## CLU – Clusterin in Bos taurus

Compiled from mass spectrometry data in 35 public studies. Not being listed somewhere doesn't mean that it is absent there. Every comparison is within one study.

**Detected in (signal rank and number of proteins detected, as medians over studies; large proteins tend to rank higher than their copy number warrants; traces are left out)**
embryo — #2 of 1700 (1 study)
vitreous humor — #7 of 1200 (1 study)
4-6 cell embryo — #38 of 1600 (1 study)
8-12 cell embryo — #40 of 1600 (1 study)
oocytes — #43 of 700 (2 studies, 28 to 58)
blastocyst — #82 of 2200 (2 studies, 49 to 120)
milk — #50 of 410 (2 studies, 46 to 55)
anterior pituitary — #160 of 3800 (1 study)
blood serum — #52 of 400 (1 study)
cottage cheese (microbial community with Bos taurus) — #72 of 700 (1 study)
milk (Bos mutus with Bos taurus) — #67 of 410 (1 study)
yogurt (microbial community with Bos taurus) — #86 of 580 (1 study)
testis — #260 of 4400 (1 study)
sour cream (microbial community with Bos taurus) — #81 of 400 (1 study)
kefir (microbial community with Bos taurus) — #87 of 390 (1 study)
milk somatic cells — #170 of 1500 (1 study)
Brie cheese (microbial community with Bos taurus) — #190 of 1400 (1 study)
long bone — #51 of 90 (1 study)
sperm — #260 of 2000 (2 studies, 120 to 400)
blood plasma — #94 of 220 (2 studies, 93 to 94)
submandibular gland — #670 of 3100 (1 study)
soft palate epithelial cells (Bos taurus with Foot-and-mouth disease virus) — #660 of 2400 (1 study)
cerebral cortex — #490 of 1200 (1 study)
arcuate nucleus — #1100 of 4300 (1 study)
cumulus cells — #980 of 2100 (1 study)
corpus luteum — #900 of 1700 (1 study)
kidney — #1600 of 5200 (1 study)

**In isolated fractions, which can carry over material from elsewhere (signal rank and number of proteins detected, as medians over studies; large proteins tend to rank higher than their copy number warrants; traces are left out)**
blood serum, filter-retained particles — #11 of 1100 (1 study)
uterine fluid, extracellular vesicles — #14 of 1600 (2 studies, 7 to 21)
oviduct, decellularized extracellular matrix — #25 of 2500 (1 study)
vitreous humor, extracellular vesicles — #18 of 970 (1 study)
ovarian cortex, decellularized extracellular matrix — #39 of 1900 (1 study)
ovarian medulla, decellularized extracellular matrix — #49 of 2200 (1 study)
articular cartilage, culture medium — #45 of 470 (1 study)
fetal bovine serum, small extracellular vesicles — #75 of 800 (1 study)
endometrium, decellularized extracellular matrix — #150 of 1900 (1 study)
infant formula, extracellular vesicles — #81 of 480 (1 study)
milk, extracellular vesicles — #110 of 490 (1 study)
bone, guanidine HCl extract — #130 of 620 (1 study)
BL20 cells, extracellular vesicles (Bos taurus with Theileria annulata) — #170 of 810 (1 study)

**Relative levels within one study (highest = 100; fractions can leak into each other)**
oviduct decellularized extracellular matrix 100, ovarian cortex decellularized extracellular matrix 65, ovarian medulla decellularized extracellular matrix 45, endometrium decellularized extracellular matrix 10

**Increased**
estrous cycle day >18 vs day 13-17 (regression) [corpus luteum of German Fleckvieh dairy cows]: 2× (n=8)

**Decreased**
mechanical injury vs uninjured [culture medium of knee articular cartilage explants from 1-2-week-old calves]: 1.6× (n=3)
dexamethasone vs untreated [culture medium of knee articular cartilage explants from 1-2-week-old calves]: 2× (n=3)
clinical mastitis vs healthy [blood serum of dairy cows]: 1.4× (n=10)
estrous cycle day 8-12 vs day 5-7 [corpus luteum of German Fleckvieh dairy cows]: 1.6× (n=8)

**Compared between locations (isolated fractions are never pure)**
endometrium vs oviduct [Bos taurus decellularized extracellular matrix]: 9.1× lower (n=10)